# ATP synthase subunit beta (atpD), Gluconacetobacter diazotrophicus

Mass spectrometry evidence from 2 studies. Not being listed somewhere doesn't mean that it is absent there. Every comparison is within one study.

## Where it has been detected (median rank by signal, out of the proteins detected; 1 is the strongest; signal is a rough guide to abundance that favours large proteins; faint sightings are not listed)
* cultured cells [rank 83 of 690 (1 study)]

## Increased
* 2.5 mM CoCl2 vs untreated [Gluconacetobacter diazotrophicus PAL5 cells grown to exponential phase]: 1.6× (n=3)
* 3.5 mM zinc chloride (12 h) vs untreated [Gluconacetobacter diazotrophicus PAL5 cell cultures]: 2.4× (n=3)